UTP--glucose-1-phosphate uridylyltransferase (5566725) in Aedes aegypti

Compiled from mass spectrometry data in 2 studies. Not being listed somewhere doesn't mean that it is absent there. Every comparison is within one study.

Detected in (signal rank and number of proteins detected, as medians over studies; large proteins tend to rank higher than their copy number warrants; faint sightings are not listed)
• testis (Aedes aegypti with Wolbachia pipientis) | #94 of 2400 (1 study)
• embryo (Aedes aegypti with Wolbachia pipientis) | #450 of 1000 (1 study)
• Aag-2 cells (Aedes aegypti with Chikungunya virus) | #750 of 1300 (1 study)
• Aag-2 cells | #800 of 1400 (1 study)

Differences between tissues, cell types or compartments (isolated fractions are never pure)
• early embryo vs testis — Aedes aegypti — 3.6x lower (n=3)